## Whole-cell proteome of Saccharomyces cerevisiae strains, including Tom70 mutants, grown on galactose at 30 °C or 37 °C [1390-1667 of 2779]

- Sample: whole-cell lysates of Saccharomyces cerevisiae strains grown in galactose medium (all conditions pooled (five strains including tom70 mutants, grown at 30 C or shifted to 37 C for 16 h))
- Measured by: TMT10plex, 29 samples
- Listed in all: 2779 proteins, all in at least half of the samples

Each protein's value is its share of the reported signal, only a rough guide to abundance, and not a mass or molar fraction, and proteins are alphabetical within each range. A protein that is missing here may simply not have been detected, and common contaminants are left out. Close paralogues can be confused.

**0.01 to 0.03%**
Gene	Protein name
ADE17	Bifunctional purine biosynthesis protein ADE17
ADE8	Phosphoribosylglycinamide formyltransferase
ADH5	Alcohol dehydrogenase 5
ADP1	Probable ATP-dependent permease
ADR1	Regulatory protein ADR1
AFG1	Protein AFG1
AGP1	General amino acid permease AGP1
AIM18	Altered inheritance of mitochondria protein 18, mitochondrial
AIM2	Protein AIM2
AIM36	Altered inheritance of mitochondria protein 36, mitochondrial
ARC15	Actin-related protein 2/3 complex subunit 5
ARD1	N-terminal acetyltransferase A complex catalytic subunit ARD1
ARE2	Sterol O-acyltransferase 2
ARF2	ADP-ribosylation factor 2
ARL1	ADP-ribosylation factor-like protein 1
ARP7	Actin-related protein 7
ARP9	Actin-like protein ARP9
ATG42	Vacuolar serine-type carboxypeptidase ATG42
ATP16	ATP synthase subunit delta, mitochondrial
ATP19	ATP synthase subunit K, mitochondrial
BAP2	Leu/Val/Ile amino-acid permease
BCH1	Protein BCH1
BNA4	Kynurenine 3-monooxygenase
BNI5	Bud neck protein 5
BUG1	Binder of USO1 and GRH1 protein 1
CAB1	Pantothenate kinase CAB1
CBC2	Nuclear cap-binding protein subunit 2
CDC1	Cell division control protein 1
CET1	mRNA-capping enzyme subunit beta
CEX1	Cytoplasmic export protein 1
CGI121	EKC/KEOPS complex subunit CGI121
CHZ1	Histone H2A.Z-specific chaperone CHZ1
CKB1	Casein kinase II subunit beta
COQ1	Hexaprenyl pyrophosphate synthase, mitochondrial
COX17	Cytochrome c oxidase copper chaperone
COX2	Cytochrome c oxidase subunit 2
COX20	Cytochrome c oxidase assembly protein COX20, mitochondrial
CRH1	Congo red hypersensitive protein 1
CSR1	Phosphatidylinositol transfer protein CSR1
CYB5	Cytochrome b5
CYT2	Holocytochrome-c1 synthase
DAP1	Damage response protein 1
DBP10	ATP-dependent RNA helicase DBP10
DID4	DOA4-independent degradation protein 4
DOS2	Protein DOS2
DPH5	Diphthine methyl ester synthase
DRE2	Fe-S cluster assembly protein DRE2
DSE4	Glucan endo-1,3-beta-D-glucosidase 1
EFM1	Protein-lysine N-methyltransferase EFM1
ELP2	Elongator complex protein 2
ENP2	Ribosome biogenesis protein ENP2
ENT1	Epsin-1
ERG28	Ergosterol biosynthetic protein 28
ESF1	Pre-rRNA-processing protein ESF1
EUG1	Protein disulfide-isomerase EUG1
EXP1	ER export of PMA1 protein 1
FAT1	Very long-chain fatty acid transport protein
FDC1	Ferulic acid decarboxylase 1
FET5	Iron transport multicopper oxidase FET5
FLC2	Flavin carrier protein 2
FMC1	ATP synthase assembly factor FMC1, mitochondrial
GAT1	Transcriptional regulatory protein GAT1
GCD7	Translation initiation factor eIF2B subunit beta
GDA1	Guanosine-diphosphatase
GET1	Golgi to ER traffic protein 1
GET2	Golgi to ER traffic protein 2
GGA1	ADP-ribosylation factor-binding protein GGA1
GIN4	Serine/threonine-protein kinase GIN4
GLE2	mRNA export factor GLE2
GNA1	Glucosamine 6-phosphate N-acetyltransferase
GPA2	Guanine nucleotide-binding protein alpha-2 subunit
GPN2	GPN-loop GTPase 2
GPP2	Glycerol-1-phosphate phosphohydrolase 2
GRX3	Monothiol glutaredoxin-3
GRX6	Monothiol glutaredoxin-6
GTS1	Protein GTS1
GUP1	Membrane-bound O-acyltransferase GUP1
GYL1	Probable GTPase-activating protein GYL1
HCA4	ATP-dependent RNA helicase HCA4
HEM3	Porphobilinogen deaminase
HIS2	Histidinol-phosphatase
HOS3	Histone deacetylase HOS3
IMG2	Large ribosomal subunit protein mL49
IMP4	U3 small nucleolar ribonucleoprotein protein IMP4
ISM1	Isoleucine--tRNA ligase, mitochondrial
ISN1	IMP-specific 5'-nucleotidase 1
ISU1	Iron sulfur cluster assembly protein 1, mitochondrial
ISW1	ISWI chromatin-remodeling complex ATPase ISW1
KEL1	Kelch repeat-containing protein 1
KRE6	Beta-glucan synthesis-associated protein KRE6
KRR1	KRR1 small subunit processome component
KTR3	Probable mannosyltransferase KTR3
KTR4	Probable mannosyltransferase KTR4
LEO1	RNA polymerase-associated protein LEO1
LEU9	2-isopropylmalate synthase 2, mitochondrial
LIP1	Ceramide synthase subunit LIP1
LIP5	Lipoyl synthase, mitochondrial
LSB1	LAS seventeen-binding protein 1
LSB5	LAS seventeen-binding protein 5
LSM12	Protein LSM12
LSM2	LSM complex subunit LSM2
LSM4	LSM complex subunit LSM4
LSO2	Protein LSO2
MCM4	DNA replication licensing factor MCM4
MCM6	DNA replication licensing factor MCM6
MCM7	DNA replication licensing factor MCM7
MDY2	Ubiquitin-like protein MDY2
MIC12	MICOS complex subunit MIC12
MIX14	Mitochondrial intermembrane space cysteine motif-containing protein MIX14
MLF3	Protein MLF3
MLP1	Protein MLP1
MLS1	Malate synthase 1
MNN11	Probable alpha-1,6-mannosyltransferase MNN11
MPP10	U3 small nucleolar RNA-associated protein MPP10
MRH1	Protein MRH1
MRP13	Small ribosomal subunit protein mS27
MRP20	Large ribosomal subunit protein uL23m
MRPL19	Large ribosomal subunit protein uL11m
MRPL20	Large ribosomal subunit protein mL58
MRPL23	Large ribosomal subunit protein uL13m
MRPL33	Large ribosomal subunit protein uL30m
MRPL8	Large ribosomal subunit protein bL17m
MRPS28	Small ribosomal subunit protein uS15m
MSD1	Aspartate--tRNA ligase, mitochondrial
MSN5	Protein MSN5
NAM2	Leucine--tRNA ligase, mitochondrial
NAN1	NET1-associated nuclear protein 1
NAS6	Probable 26S proteasome regulatory subunit p28
NAT2	Putative N-terminal acetyltransferase 2
NAT5	N-alpha-acetyltransferase NAT5
NBR9	Endonuclease NBR9
NHP10	Non-histone protein 10
NHP6A	Non-histone chromosomal protein 6A
NOB1	20S-pre-rRNA D-site endonuclease NOB1
NOP10	H/ACA ribonucleoprotein complex subunit NOP10
NOP15	Ribosome biogenesis protein 15
NOP16	Nucleolar protein 16
NOP53	Ribosome biogenesis protein NOP53
NOP6	Nucleolar protein 6
NPC2	Phosphatidylglycerol/phosphatidylinositol transfer protein
NPL4	Nuclear protein localization protein 4
NPL6	Chromatin structure-remodeling complex subunit RSC7
NRD1	Protein NRD1
NSG2	Protein NSG2
NUP100	Nucleoporin NUP100/NSP100
NUP170	Nucleoporin NUP170
NUP192	Nucleoporin NUP192
OPI3	Phosphatidyl-N-methylethanolamine N-methyltransferase
OST1	Dolichyl-diphosphooligosaccharide--protein glycosyltransferase subunit 1
PBY1	Probable tubulin--tyrosine ligase PBY1
PCC1	EKC/KEOPS complex subunit PCC1
PET191	Mitochondrial protein PET191
PFD1	Prefoldin subunit 1
PFY1	Profilin
PGA3	Plasma membrane-associated coenzyme Q6 reductase PGA3
PGC1	Phosphatidylglycerol phospholipase C
PHO3	Constitutive acid phosphatase
PIS1	CDP-diacylglycerol--inositol 3-phosphatidyltransferase
PLP2	Phosducin-like protein 2
PNP1	Purine nucleoside phosphorylase
POM33	Pore membrane protein of 33 kDa
POS5	NADH kinase POS5, mitochondrial
PPX1	Polyphosphatase
PRS2	Ribose-phosphate pyrophosphokinase 2
PRS4	Ribose-phosphate pyrophosphokinase 4
PST1	Cell wall mannoprotein PST1
PTM1	Membrane protein PTM1
PUN1	Protein PUN1
PUP1	Proteasome subunit beta type-2
PYK2	Pyruvate kinase 2
RCL1	rRNA processing protein RCL1
RET1	DNA-directed RNA polymerase III subunit RPC2
RET3	Coatomer subunit zeta
RFC3	Replication factor C subunit 3
RIA1	Ribosome assembly protein 1
RIB1	GTP cyclohydrolase-2
RIM11	Serine/threonine-protein kinase RIM11/MSD1
RKR1	E3 ubiquitin-protein ligase listerin
ROT2	Glucosidase 2 subunit alpha
RPA34	DNA-directed RNA polymerase I subunit RPA34
RPA43	DNA-directed RNA polymerase I subunit RPA43
RPB9	DNA-directed RNA polymerase II subunit RPB9
RPC19	DNA-directed RNA polymerases I and III subunit RPAC2
RPC53	DNA-directed RNA polymerase III subunit RPC4
RPF2	Ribosome biogenesis protein RPF2
RPL29	Large ribosomal subunit protein eL29
RPL9A	Large ribosomal subunit protein uL6A
RPN13	26S proteasome regulatory subunit RPN13
RPO31	DNA-directed RNA polymerase III subunit RPC1
RPS30B/RPS30A	Small ribosomal subunit protein eS30B
RQC2	Ribosome quality control complex subunit 2
RRF1	Ribosome-recycling factor, mitochondrial
RRP15	Ribosomal RNA-processing protein 15
RRP42	Exosome complex component RRP42
RRP43	Exosome complex component RRP43
RRP8	25S rRNA (adenine(645)-N(1))-methyltransferase
RSA3	Ribosome assembly protein 3
RSC6	Chromatin structure-remodeling complex protein RSC6
RSM18	Small ribosomal subunit protein bS18m
RTT10	tRNA (34-2'-O)-methyltransferase regulator RTT10
SBH1	Protein transport protein SBH1
SBH2	Protein transport protein SBH2
SDH7	Succinate dehydrogenase assembly factor 3, mitochondrial
SDH8	Succinate dehydrogenase assembly factor 4, mitochondrial
SEC22	Protein transport protein SEC22
SEC62	Translocation protein SEC62
SEC72	Translocation protein SEC72
SED4	Putative guanine nucleotide-exchange factor SED4
SFB2	SED5-binding protein 2
SFT2	Protein transport protein SFT2
SHE3	SWI5-dependent HO expression protein 3
SHR3	Secretory component protein SHR3
SIL1	Nucleotide exchange factor SIL1
SKI3	Superkiller protein 3
SLK19	Kinetochore protein SLK19
SMC1	Structural maintenance of chromosomes protein 1
SMY2	Protein SMY2
SNX3	Sorting nexin-3
SNZ1	Pyridoxal 5'-phosphate synthase subunit SNZ1
SPC2	Signal peptidase complex subunit 2
SPT15	TATA-box-binding protein
SRP14	Signal recognition particle subunit SRP14
SRP21	Signal recognition particle subunit SRP21
SSF1	Ribosome biogenesis protein SSF1
SSO1	Protein SSO1
SUR2	Sphingolipid C4-hydroxylase SUR2
SWH1	Oxysterol-binding protein homolog 1
SYH1	SMY2 homolog 2
TAH1	TPR repeat-containing protein associated with Hsp90
TDA10	Probable ATP-dependent kinase TDA10
TDA3	Putative oxidoreductase TDA3
TES1	Peroxisomal acyl-coenzyme A thioester hydrolase 1
TGL1	Sterol esterase TGL1
THI20	Hydroxymethylpyrimidine/phosphomethylpyrimidine kinase THI20
TIF6	Eukaryotic translation initiation factor 6
TIM10	Mitochondrial import inner membrane translocase subunit TIM10
TIM11	ATP synthase subunit e, mitochondrial
TMA64	Translation machinery-associated protein 64
TOA1	Transcription initiation factor IIA large subunit
TOM1	E3 ubiquitin-protein ligase TOM1
TOS1	Probable circularly permuted 1,3-beta-glucanase TOS1
TRA1	SAGA complex/NuA4 acetyltransferase complex subunit TRA1
TRL1	tRNA ligase
TRM11	tRNA (guanine(10)-N(2))-methyltransferase
TRM112	Multifunctional methyltransferase subunit TRM112
TRM2	tRNA (uracil(54)-C(5))-methyltransferase
TRM8	tRNA (guanine-N(7)-)-methyltransferase
TRX3	Thioredoxin-3, mitochondrial
TSC13	Very-long-chain enoyl-CoA reductase
TY1B-MR1/TY1B-BL	Transposon Ty1-MR1 Gag-Pol polyprotein
TYR1	Prephenate dehydrogenase [NADP(+)]
UBP1	Ubiquitin carboxyl-terminal hydrolase 1
UBP14	Ubiquitin carboxyl-terminal hydrolase 14
UBX4	UBX domain-containing protein 4
UIP4	ULP1-interacting protein 4
UME1	Transcriptional regulatory protein UME1
USO1	Intracellular protein transport protein USO1
UTP18	U3 small nucleolar RNA-associated protein 18
UTP5	U3 small nucleolar RNA-associated protein 5
UTP8	U3 small nucleolar RNA-associated protein 8
VCX1	Vacuolar calcium ion transporter
VMA22	Vacuolar ATPase assembly protein VMA22
VPS74	Vacuolar protein sorting-associated protein 74
VTI1	t-SNARE VTI1
YBL029C-A	UPF0768 protein YBL029C-A
YDR061W	Uncharacterized ABC transporter ATP-binding protein YDR061W
YGK1	5'-deoxynucleotidase YGK1
YGL108C	Uncharacterized protein YGL108C
YHR112C	Uncharacterized trans-sulfuration enzyme YHR112C
YIL002W-A	Uncharacterized protein YIL002W-A
YJL068C	S-formylglutathione hydrolase
YKE2	Prefoldin subunit 6
YKL091C	CRAL-TRIO domain-containing protein YKL091C
YLH47	LETM1 domain-containing protein YLH47, mitochondrial
YLR225C	Uncharacterized SVF1-like protein YLR225C
YMR31	Alpha-ketoglutarate dehydrogenase subunit 4, mitochondrial
YNL108C	Uncharacterized protein YNL108C
YPD1	Phosphorelay intermediate protein YPD1